## Carbohydrate sulfotransferase 8 (CHST8), Homo sapiens

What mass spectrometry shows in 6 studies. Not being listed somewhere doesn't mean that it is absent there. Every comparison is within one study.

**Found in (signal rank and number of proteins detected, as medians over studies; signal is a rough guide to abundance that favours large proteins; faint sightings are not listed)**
- cerebrospinal fluid	no. 600 of 1300 (3 studies, 190 to 930)

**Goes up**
- day 1 vs day 0 of neuronal differentiation, in H9 human embryonic stem cells differentiating into induced neurons by NGN2 induction: 2.3× (n=2)
- day 2 vs day 0 of neuronal differentiation, in H9 human embryonic stem cells differentiating into induced neurons by NGN2 induction: 3.2× (n=2)
- day 4 vs day 0 of neuronal differentiation, in H9 human embryonic stem cells differentiating into induced neurons by NGN2 induction: 2.7× (n=2)
- day 6 vs day 0 of neuronal differentiation, in H9 human embryonic stem cells differentiating into induced neurons by NGN2 induction: 4.2× (n=2); this study has 3 more such comparisons
- day 3 of neuronal differentiation vs undifferentiated iPSCs, in human KOLF2.1J iPSCs differentiated into neurons in culture: 4.1× (n=5)
- day 7 of neuronal differentiation vs undifferentiated iPSCs, in human KOLF2.1J iPSCs differentiated into neurons in culture: 5.3× (n=5)
- day 10 of neuronal differentiation vs undifferentiated iPSCs, in human KOLF2.1J iPSCs differentiated into neurons in culture: 4.2× (n=5)
- day 14 of neuronal differentiation vs undifferentiated iPSCs, in human KOLF2.1J iPSCs differentiated into neurons in culture: 3.2× (n=5); this study has 2 more such comparisons

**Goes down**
- bleomycin (60 ug/mL, 72 h) vs DMSO control, in human A549 lung adenocarcinoma cells: 1.6× (n=5)